EDA2 (Probable serine protease EDA2), Arabidopsis thaliana

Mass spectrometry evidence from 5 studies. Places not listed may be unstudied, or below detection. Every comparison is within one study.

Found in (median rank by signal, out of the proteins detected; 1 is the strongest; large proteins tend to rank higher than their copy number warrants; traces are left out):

• seed [no. 440 of 7800 (1 study)]
• leaf [no. 2400 of 3700 (1 study)]

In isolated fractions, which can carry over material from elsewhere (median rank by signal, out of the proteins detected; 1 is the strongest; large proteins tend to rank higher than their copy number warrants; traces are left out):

• seed, polysomes [no. 640 of 5300 (1 study)]
• seed, monosomes [no. 960 of 6300 (1 study)]

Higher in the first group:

• Cvi-0 vs Col-0, imbibed seeds, monosomal fraction, in seeds of Arabidopsis thaliana accession Cvi-0 vs seeds of Arabidopsis thaliana accession Col-0: 4.6× (n=3)
• Cvi-0 vs Col-0, imbibed seeds, polysomal fraction, in seeds of Arabidopsis thaliana accession Cvi-0 vs seeds of Arabidopsis thaliana accession Col-0: 5.2× (n=3)
• 150 mM NaCl for 2 days vs untreated, in Col-0, in seedlings of Arabidopsis thaliana Col-0: 1.6× (n=3)
• lon1-1 mutant vs wild type Col-0, in 8-day-old dark-grown seedlings of Arabidopsis thaliana: 1.6× (n=3)

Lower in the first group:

• imbibed (48 h) vs freshly harvested seeds, polysomal fraction, in seeds of Arabidopsis thaliana accession Col-0: 5.5× (n=3)